Mycobacterium tuberculosis mpt53 Soluble secreted antigen MPT53 [P9WG65]

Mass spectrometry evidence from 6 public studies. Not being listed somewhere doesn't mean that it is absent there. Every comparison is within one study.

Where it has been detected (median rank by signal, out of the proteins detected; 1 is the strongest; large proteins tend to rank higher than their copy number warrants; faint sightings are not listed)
  cultured cells — #650 of 2000 (5 studies, 85 to 1200)

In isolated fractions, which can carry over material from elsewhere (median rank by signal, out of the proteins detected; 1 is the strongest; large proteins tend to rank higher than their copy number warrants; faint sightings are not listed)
  cultured cells, culture medium — #67 of 730 (1 study)

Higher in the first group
  acid stress pH 4.5 vs pH 6.5 [culture filtrate of Mycobacterium tuberculosis clinical isolate S169 cultures]: 2.1x (n=3)